# Glycerol-3-phosphate acyltransferase 3 (Gpat3), Rattus norvegicus

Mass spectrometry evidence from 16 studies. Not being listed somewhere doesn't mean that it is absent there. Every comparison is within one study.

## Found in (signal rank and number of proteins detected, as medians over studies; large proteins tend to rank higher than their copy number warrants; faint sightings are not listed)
muscle — rank 400 of 1400 (1 study)
cultured neuronal cells — rank 2100 of 6300 (1 study)
left ventricle — rank 2200 of 5400 (1 study)
testis — rank 1800 of 2800 (1 study)
right atrium — rank 2700 of 5700 (1 study)
kidney — rank 3100 of 7300 (3 studies, 800 to 4300)
right ventricle — rank 2600 of 5300 (1 study)
heart — rank 3100 of 6500 (2 studies, 2900 to 3300)
left atrium — rank 3000 of 5600 (1 study)
kidney tubules — rank 3100 of 5900 (1 study)
PC12 cells — rank 2400 of 3600 (1 study)
NR8383 cells — rank 3300 of 6000 (1 study)
spinal cord — rank 3600 of 6200 (3 studies, 2600 to 4100)
glomerulus — rank 4000 of 6200 (1 study)
INS-1E cells — rank 6900 of 10000 (1 study)

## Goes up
angiotumoroid (tumor cells plus microvascular fragments) vs tumor cell spheroid [angiotumoroids of primary rat breast tumor cells co-cultured with adipose-derived microvascular fragments in low-attachment culture vs spheroids of primary rat breast tumor cells grown in low-attachment culture]: 2.9x (n=4)
6 h after oleic acid vs before treatment [lung tissue of rats]: 1.7x (n=3)
iE-DAP with CDX vs iE-DAP alone [rat alveolar macrophage NR8383 cells]: 1.8x (n=4)
ATG5 knockout vs wild type [rat PC12 cells (total cell lysate)]: 3.7x (n=3)

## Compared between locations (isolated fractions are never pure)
membrane fraction vs total lysate [Rattus norvegicus INS-1E cells]: 2.1x higher (n=3)
skeletal muscle vs liver, both fresh frozen [Rattus norvegicus]: 5.7x higher (n=4)